## LOC106583413 – WD repeat-containing protein 1-like isoform X1 in Salmo salar

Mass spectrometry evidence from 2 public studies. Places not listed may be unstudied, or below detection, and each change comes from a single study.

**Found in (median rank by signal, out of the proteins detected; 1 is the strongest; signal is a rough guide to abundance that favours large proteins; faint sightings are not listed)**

cerebellum — no. 1400 of 9300 (1 study)
skin mucus — no. 550 of 860 (1 study)
telencephalon — no. 2200 of 9700 (1 study)
medulla oblongata — no. 2300 of 9100 (1 study)
optic tectum — no. 2500 of 9400 (1 study)
pituitary gland — no. 3200 of 9400 (1 study)